**ppkB – ADP/GDP-polyphosphate phosphotransferase, Pseudomonas putida**

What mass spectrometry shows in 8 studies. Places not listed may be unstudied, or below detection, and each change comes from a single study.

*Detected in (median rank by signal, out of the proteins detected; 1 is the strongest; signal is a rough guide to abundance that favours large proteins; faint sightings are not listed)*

• cultured cells [no. 820 of 2100 (7 studies, 640 to 1600)]

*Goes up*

• Pseudomonas putida KT2440 CRISPRi strains engineered for isoprenol production; CRISPRi PP_0368+PP_0812+PP_0814 vs control strain: 1.6x (n=3)
• Pseudomonas putida KT2440 CRISPRi strains engineered for isoprenol production; CRISPRi PP_0812+PP_0813+PP_0814 vs control strain: 1.9x (n=3)

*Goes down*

• engineered Pseudomonas putida KT2440 strain grown in M9 minimal medium; L-malate added to D-alanine vs D-alanine alone: 1.8x (n=3)
• Pseudomonas putida KT2440 strain HGL0640 cultured in M9 glucose medium; isoprenol vs no isoprenol: quantified only in 0640 no isoprenol (n=3)
• Pseudomonas putida KT2440 CRISPRi strains engineered for isoprenol production; CRISPRi PP_0751+PP_2136 vs control strain: 1.8x (n=3)
• Pseudomonas putida KT2440 CRISPRi strains engineered for isoprenol production; CRISPRi PP_0812+PP_0815+PP_2136 vs control strain: 1.5x (n=3)